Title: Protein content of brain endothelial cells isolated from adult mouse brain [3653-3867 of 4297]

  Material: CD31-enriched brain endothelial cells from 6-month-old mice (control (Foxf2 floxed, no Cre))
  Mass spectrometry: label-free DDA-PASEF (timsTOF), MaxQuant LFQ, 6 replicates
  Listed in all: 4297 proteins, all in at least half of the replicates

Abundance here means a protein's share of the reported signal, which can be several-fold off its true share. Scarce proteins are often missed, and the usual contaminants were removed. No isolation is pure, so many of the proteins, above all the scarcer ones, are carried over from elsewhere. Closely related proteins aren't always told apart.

Gene	Protein	Amount (ppm)	Found in	Known location
Prrt2	Proline-rich transmembrane protein 2	25	5/6	cell membrane and presynaptic cell membrane
Cmc2	COX assembly mitochondrial protein 2 homolog	25	6/6	mitochondrion
Coa6	Cytochrome c oxidase assembly factor 6 homolog	25	4/6	mitochondrion
Sympk	Symplekin	25	6/6	cytoplasm and cytoskeleton
Csk	Tyrosine-protein kinase CSK	25	6/6	cytoplasm and cell membrane
Map2k6	Dual specificity mitogen-activated protein kinase kinase 6	25	4/6	nucleus and cytoplasm
Bnip3l	BCL2/adenovirus E1B 19 kDa protein-interacting protein 3-like	25	5/6	nucleus and endoplasmic reticulum
Hid1	Protein HID1	25	6/6	cytoplasm and Golgi
Ciapin1	Anamorsin	25	5/6	cytoplasm and nucleus
Slc28a3	Solute carrier family 28 member 3	25	6/6	cell membrane
Terf2ip	Telomeric repeat-binding factor 2-interacting protein 1	25	6/6	nucleus and cytoplasm
Clasp1	CLIP-associating protein 1	25	6/6	cytoplasm and cytoskeleton
Taf10	Transcription initiation factor TFIID subunit 10	25	6/6	nucleus
Rac2	Ras-related C3 botulinum toxin substrate 2	25	5/6	cytoplasm and membrane
Gp1bb	Platelet glycoprotein Ib beta chain	25	4/6	membrane
Aldh18a1	Delta-1-pyrroline-5-carboxylate synthase	25	6/6	mitochondrion
Flot1	Flotillin-1	25	6/6	cell membrane and endosome
Dennd10	DENN domain-containing protein 10	25	4/6	late endosome
Man1a1	Mannosyl-oligosaccharide 1,2-alpha-mannosidase IA	25	6/6	Golgi
Fam114a1	Protein Noxp20	24	6/6	cytoplasm
Mtx3	Metaxin	24	6/6	
Wtap	Pre-mRNA-splicing regulator WTAP	24	6/6	nucleus and nucleoplasm
Rimoc1	RAB7A-interacting MON1-CCZ1 complex subunit 1	24	6/6	cytoplasm and cytosol
Ahctf1	Protein ELYS	24	6/6	chromosome and centromere
Nmral1	NmrA-like family domain-containing protein 1	24	6/6	cytoplasm and perinuclear region
Mcf2l	Guanine nucleotide exchange factor DBS	24	6/6	cytoplasm and cell membrane
Lrrc1	Leucine-rich repeat-containing protein 1	24	6/6	cytoplasm and membrane
Nudcd3	NudC domain-containing protein 3	24	4/6	
Fuca2	Plasma alpha-L-fucosidase	24	5/6	secreted
Nup50	Nuclear pore complex protein Nup50	24	6/6	nucleus and nuclear pore complex
Ube2o	(E3-independent) E2 ubiquitin-conjugating enzyme UBE2O	24	6/6	cytoplasm and nucleus
Nudcd1	NudC domain-containing protein 1	24	6/6	cytoplasm and nucleus
Gca	Grancalcin	24	5/6	cytoplasm and cytoplasmic granule membrane
Commd5	COMM domain-containing protein 5	24	6/6	nucleus and cytoplasm
Dmxl2	DmX-like protein 2	24	6/6	cytoplasmic vesicle and secretory vesicle
Hopx	Homeodomain-only protein	24	4/6	nucleus and cytoplasm
Arhgef7	Rho guanine nucleotide exchange factor 7	24	5/6	cell junction and focal adhesion
Sco1	Protein SCO1 homolog, mitochondrial	24	6/6	mitochondrion
Sco2	Protein SCO2 homolog, mitochondrial	24	6/6	mitochondrion
Mad1l1	Mitotic spindle assembly checkpoint protein MAD1	24	6/6	nucleus and chromosome
Fgd5	FYVE, RhoGEF and PH domain-containing protein 5	24	6/6	cytoplasm and cytoskeleton
Syvn1	E3 ubiquitin-protein ligase synoviolin	24	6/6	endoplasmic reticulum
Igfbp7	Insulin-like growth factor-binding protein 7	24	6/6	secreted
Nek9	Serine/threonine-protein kinase Nek9	24	5/6	cytoplasm and nucleus
Nfkb1	Nuclear factor NF-kappa-B p105 subunit	24	5/6	cytoplasm and nucleus
Ccdc91	Coiled-coil domain-containing protein 91	24	5/6	membrane and Golgi
Scfd2	Sec1 family domain-containing protein 2	24	6/6	
Flad1	FAD synthase	24	5/6	cytoplasm
RO60	RNA-binding protein Ro60	24	6/6	cytoplasm
Sipa1	Signal-induced proliferation-associated protein 1	24	6/6	nucleus and cytoplasm
Slc12a7	Solute carrier family 12 member 7	24	6/6	cell membrane
Ubr1	E3 ubiquitin-protein ligase UBR1	24	5/6	cytoplasm and cytosol
Prkcd	Protein kinase C delta type	24	5/6	cytoplasm and perinuclear region
Cpsf3	Cleavage and polyadenylation specificity factor subunit 3	23	6/6	nucleus
Scyl2	SCY1-like protein 2	23	6/6	cytoplasmic vesicle and clathrin-coated vesicle
Ackr3	Atypical chemokine receptor 3	23	6/6	cell membrane and early endosome
Zfand6	AN1-type zinc finger protein 6	23	4/6	cytoplasm
Cttnbp2nl	CTTNBP2 N-terminal-like protein	23	6/6	cell projection and lamellipodium
Mrpl15	Large ribosomal subunit protein uL15m	23	5/6	mitochondrion
Fas	Tumor necrosis factor receptor superfamily member 6	23	6/6	cell membrane and membrane raft
Pfkfb2	6-phosphofructo-2-kinase/fructose-2,6-bisphosphatase 2	23	3/6	
Miga1	Mitoguardin 1	23	6/6	mitochondrion
Vezf1	Vascular endothelial zinc finger 1	23	6/6	
Chkb	Choline/ethanolamine kinase	23	6/6	
Gnpat	Dihydroxyacetone phosphate acyltransferase	23	5/6	peroxisome
Msrb3	Methionine-R-sulfoxide reductase B3, mitochondrial	23	6/6	endoplasmic reticulum
Tmem51	Transmembrane protein 51	23	5/6	membrane
Vps4a	Vacuolar protein sorting-associated protein 4A	23	6/6	late endosome membrane and midbody
Hs1bp3	HCLS1-binding protein 3	23	5/6	
Cmtr1	Cap-specific mRNA (nucleoside-2'-O-)-methyltransferase 1	23	6/6	nucleus
Ctnnal1	Alpha-catulin	23	6/6	cytoplasm and cytoskeleton
Usp46/Usp12	Ubiquitin carboxyl-terminal hydrolase 46	23	6/6	cytoplasm
Mtm1	Myotubularin	23	6/6	cytoplasm and cell membrane
Dnajb2	DnaJ homolog subfamily B member 2	23	6/6	cytoplasm and nucleus
Trappc2l	Trafficking protein particle complex subunit 2-like protein	23	6/6	cytoplasm and perinuclear region
Polr2b	DNA-directed RNA polymerase II subunit RPB2	23	6/6	nucleus
Ndufaf1	Complex I intermediate-associated protein 30, mitochondrial	23	5/6	mitochondrion
Tmem168	Transmembrane protein 168	23	4/6	nucleus
Vps16	Vacuolar protein sorting-associated protein 16 homolog	23	6/6	late endosome membrane and lysosome
Prkg1	cGMP-dependent protein kinase 1	23	5/6	cytoplasm
Iws1	Protein IWS1 homolog	23	6/6	nucleus
Nemp1	Nuclear envelope integral membrane protein 1	23	6/6	nucleus
Ctdsp1	Carboxy-terminal domain RNA polymerase II polypeptide A small phosphatase 1	23	6/6	nucleus
Arfgef1	Brefeldin A-inhibited guanine nucleotide-exchange protein 1	23	6/6	cytoplasm and perinuclear region
Slc7a8	Large neutral amino acids transporter small subunit 2	23	5/6	cell membrane and basolateral cell membrane
Faf1	FAS-associated factor 1	23	5/6	nucleus
Bet1l	BET1-like protein	23	5/6	Golgi
Ndufaf6	NADH dehydrogenase (ubiquinone) complex I, assembly factor 6	23	5/6	mitochondrion
Cyfip2	Cytoplasmic FMR1-interacting protein 2	22	6/6	cytoplasm and nucleus
Cpsf2	Cleavage and polyadenylation specificity factor subunit 2	22	6/6	nucleus
Ggps1	Geranylgeranyl pyrophosphate synthase	22	5/6	cytoplasm and perinuclear region
Uck1	Uridine-cytidine kinase 1	22	5/6	
Chgb	Secretogranin-1	22	4/6	secreted
Hmbs	Porphobilinogen deaminase	22	5/6	cytoplasm and cytosol
Zc3h18	Zinc finger CCCH domain-containing protein 18	22	6/6	nucleus
Cryzl1	Quinone oxidoreductase-like protein 1	22	6/6	early endosome
Fam98a	Protein FAM98A	22	4/6	
Pycard	Apoptosis-associated speck-like protein containing a CARD	22	6/6	cytoplasm and inflammasome
Mon2	Protein MON2 homolog	22	6/6	early endosome membrane
Sigmar1	Sigma non-opioid intracellular receptor 1	22	6/6	nucleus and cytoplasmic vesicle
Bcas3	BCAS3 microtubule associated cell migration factor	22	5/6	nucleus and cytoplasm
Emcn	Endomucin	22	5/6	membrane
Arfgap3	ADP-ribosylation factor GTPase-activating protein 3	22	6/6	cytoplasm and Golgi
Man2a1	Alpha-mannosidase 2	22	6/6	Golgi
Ahsg	Alpha-2-HS-glycoprotein	22	6/6	secreted
Man2b2	Epididymis-specific alpha-mannosidase	22	6/6	secreted
Magi3	Membrane-associated guanylate kinase, WW and PDZ domain-containing protein 3	22	5/6	cell membrane and cell junction
D8Ertd738e	Leydig cell tumor 10 kDa protein homolog	22	6/6	
Sdhaf2	Succinate dehydrogenase assembly factor 2, mitochondrial	22	5/6	mitochondrion
Baiap2	BAR/IMD domain-containing adapter protein 2	22	5/6	cytoplasm and membrane
Znf326	DBIRD complex subunit ZNF326	22	6/6	nucleus
Mrpl27	Large ribosomal subunit protein bL27m	22	5/6	mitochondrion
Kyat1	Kynurenine--oxoglutarate transaminase 1	22	5/6	cytoplasm and cytosol
Echdc2	Enoyl-CoA hydratase domain-containing protein 2, mitochondrial	22	5/6	mitochondrion
Scai	Protein SCAI	22	5/6	membrane and nucleus
Caskin2	Caskin-2	22	4/6	cytoplasm
Spns1	Protein spinster homolog 1	22	4/6	lysosome
Gcc2	GRIP and coiled-coil domain-containing protein 2	22	5/6	cytoplasm and Golgi
Gba2	Non-lysosomal glucosylceramidase	22	5/6	endoplasmic reticulum and Golgi
Srcin1	SRC kinase signaling inhibitor 1	21	3/6	cytoplasm and cytoskeleton
Zc3h15	Zinc finger CCCH domain-containing protein 15	21	5/6	cytoplasm and nucleus
Maz	Myc-associated zinc finger protein	21	6/6	nucleus
Pls1	Plastin-1	21	6/6	cytoplasm and cell projection
Dnajc19	Mitochondrial import inner membrane translocase subunit TIM14	21	3/6	mitochondrion
Mlst8	Target of rapamycin complex subunit LST8	21	6/6	lysosome and cytoplasm
Slain2	SLAIN motif-containing protein 2	21	5/6	cytoplasm and cytoskeleton
Wdr7	WD repeat-containing protein 7	21	6/6	
Atg16l1	Autophagy-related protein 16-1	21	5/6	cytoplasm and preautophagosomal structure membrane
Scyl1	N-terminal kinase-like protein	21	4/6	cytoplasm and cytoskeleton
Eif2b4	Translation initiation factor eIF2B subunit delta	21	5/6	cytoplasm and cytosol
Get4	Golgi to ER traffic protein 4 homolog	21	6/6	cytoplasm and cytosol
Scaf11	SR-related CTD-associated factor 11	21	5/6	
Akt1s1	Proline-rich AKT1 substrate 1	21	5/6	cytoplasm and cytosol
Ube4b	Ubiquitin conjugation factor E4 B	21	4/6	cytoplasm and nucleus
Otud4	OTU domain-containing protein 4	21	6/6	cytoplasm and nucleus
Paf1	RNA polymerase II-associated factor 1 homolog	21	4/6	nucleus
Lcmt1	Leucine carboxyl methyltransferase 1	21	6/6	
Rbms2	RNA-binding motif, single-stranded-interacting protein 2	21	5/6	nucleus
Acad12	Acyl-Coenzyme A dehydrogenase family, member 12	21	3/6	
Abca9	ATP-binding cassette sub-family A member 9	21	4/6	membrane
Pcyt2	Ethanolamine-phosphate cytidylyltransferase	21	5/6	
Itch	E3 ubiquitin-protein ligase Itchy	21	4/6	cell membrane and cytoplasm
Pip4p1	Type 1 phosphatidylinositol 4,5-bisphosphate 4-phosphatase	21	3/6	late endosome membrane and lysosome
Cpped1	Serine/threonine-protein phosphatase CPPED1	21	6/6	cytoplasm
Rab27b	Ras-related protein Rab-27B	21	4/6	membrane and late endosome
Gfm2	Ribosome-releasing factor 2, mitochondrial	21	4/6	mitochondrion
Tbc1d8b	TBC1 domain family member 8B	21	5/6	cytoplasm and cytosol
Elac2	Zinc phosphodiesterase ELAC protein 2	21	6/6	mitochondrion and nucleus
Tbxas1	Thromboxane-A synthase	21	5/6	endoplasmic reticulum
Nudt9	ADP-ribose pyrophosphatase, mitochondrial	21	5/6	mitochondrion
Stx18	Syntaxin-18	21	6/6	endoplasmic reticulum and Golgi
Phf2	Lysine-specific demethylase PHF2	21	6/6	nucleus and nucleolus
Rpa1	Replication protein A 70 kDa DNA-binding subunit	21	6/6	nucleus and pml body
Ninj1	Ninjurin-1	21	6/6	cell membrane and synaptic cell membrane
Wdr26	WD repeat-containing protein 26	21	6/6	cytoplasm and nucleus
Ina	Alpha-internexin	21	5/6	
Homer1	Homer protein homolog 1	21	5/6	cytoplasm and postsynaptic density
Itpk1	Inositol-tetrakisphosphate 1-kinase	21	6/6	
Cog1	Conserved oligomeric Golgi complex subunit 1	21	6/6	Golgi
Dcxr	L-xylulose reductase	20	6/6	membrane and apical cell membrane
Pid1	PTB-containing, cubilin and LRP1-interacting protein	20	6/6	cytoplasm
Gamt	Guanidinoacetate N-methyltransferase	20	5/6	cell projection and microvillus
Cacna2d1	Voltage-dependent calcium channel subunit alpha-2/delta-1	20	6/6	membrane and cell membrane
Ccdc124	Coiled-coil domain-containing protein 124	20	4/6	cytoplasm and cytoskeleton
Tmod2	Tropomodulin-2	20	6/6	cytoplasm and cytoskeleton
Grk2	Beta-adrenergic receptor kinase 1	20	4/6	cytoplasm and cell membrane
Pelp1	Proline-, glutamic acid- and leucine-rich protein 1	20	6/6	nucleus and nucleolus
Wdr44	WD repeat-containing protein 44	20	4/6	cytoplasm and cytosol
Cad	Multifunctional protein CAD	20	6/6	cytoplasm and nucleus
Commd7	COMM domain-containing protein 7	20	5/6	cytoplasmic vesicle
Fdft1	Squalene synthase	20	4/6	endoplasmic reticulum
Fn3k	Fructosamine-3-kinase	20	5/6	
Kcmf1	E3 ubiquitin-protein ligase KCMF1	20	6/6	cytoplasm and late endosome
Cog2	Conserved oligomeric Golgi complex subunit 2	20	6/6	Golgi
Borcs5	BLOC-1-related complex subunit 5	20	5/6	lysosome
Lsp1	Lymphocyte-specific protein 1	20	4/6	cell membrane
Trmt10c	tRNA methyltransferase 10 homolog C	20	4/6	mitochondrion
Flot2	Flotillin-2	20	6/6	cell membrane and membrane
Trip12	E3 ubiquitin-protein ligase TRIP12	20	6/6	nucleus and nucleoplasm
Yipf5	Protein YIPF5	20	3/6	Golgi and cytoplasmic vesicle
Eml3	Echinoderm microtubule-associated protein-like 3	20	5/6	cytoplasm and cytoskeleton
Vps52	Vacuolar protein sorting-associated protein 52 homolog	20	4/6	Golgi and endosome membrane
Pak4	Serine/threonine-protein kinase PAK 4	20	6/6	cytoplasm
Heatr5b	HEAT repeat-containing protein 5B	20	6/6	cytoplasm and perinuclear region
Lias	Lipoyl synthase, mitochondrial	20	5/6	mitochondrion
Bloc1s1	Biogenesis of lysosome-related organelles complex 1 subunit 1	20	6/6	mitochondrion and cytoplasm
Efl1	Elongation factor-like GTPase 1	20	5/6	
Plpp6	Polyisoprenoid diphosphate/phosphate phosphohydrolase PLPP6	20	4/6	endoplasmic reticulum and nucleus
Kif1a	Kinesin-like protein KIF1A	20	6/6	cytoplasm and cytoskeleton
Wls	Protein wntless homolog	20	3/6	Golgi and cytoplasmic vesicle membrane
Khdrbs3	KH domain-containing, RNA-binding, signal transduction-associated protein 3	20	4/6	nucleus
Cog4	Conserved oligomeric Golgi complex subunit 4	20	6/6	cytoplasm and cytosol
Irag1	Inositol 1,4,5-triphosphate receptor associated 1	20	4/6	membrane and cytoplasm
Mark3	MAP/microtubule affinity-regulating kinase 3	19	6/6	cell membrane and cell projection
Yipf6	Protein YIPF6	19	6/6	Golgi
Ctps1	CTP synthase 1	19	5/6	cytoplasm and cytosol
Zzef1	Zinc finger ZZ-type and EF-hand domain-containing protein 1	19	4/6	
Gatad2a	Transcriptional repressor p66 alpha	19	4/6	nucleus and chromosome
Tbc1d13	TBC1 domain family member 13	19	6/6	membrane and cytoplasm
Use1	Vesicle transport protein USE1	19	6/6	endoplasmic reticulum
Tor1a	Torsin-1A	19	5/6	endoplasmic reticulum and nucleus
Ift81	Intraflagellar transport protein 81 homolog	19	4/6	cell projection and cilium
Rpa2	Replication protein A 32 kDa subunit	19	5/6	nucleus and pml body
Becn1	Beclin-1	19	5/6	cytoplasm and Golgi
Larp7	La-related protein 7	19	6/6	nucleus and nucleoplasm
Rbks	Ribokinase	19	6/6	cytoplasm and nucleus
Wdr77	Methylosome protein WDR77	19	6/6	nucleus and cytoplasm
Spg7	Mitochondrial inner membrane m-AAA protease component paraplegin	19	5/6	mitochondrion
Znrd2	Protein ZNRD2	19	4/6	cytoplasm
Dhrs3	Short-chain dehydrogenase/reductase 3	19	5/6	membrane
Lpcat1	Lysophosphatidylcholine acyltransferase 1	19	6/6	endoplasmic reticulum and Golgi
Myo1e	Unconventional myosin-Ie	19	5/6	cytoplasm and cell junction
Zfyve16	Zinc finger FYVE domain-containing protein 16	19	5/6	cytoplasm and early endosome membrane
Ublcp1	Ubiquitin-like domain-containing CTD phosphatase 1	19	6/6	nucleus
Tp53bp1	TP53-binding protein 1	19	4/6	nucleus and chromosome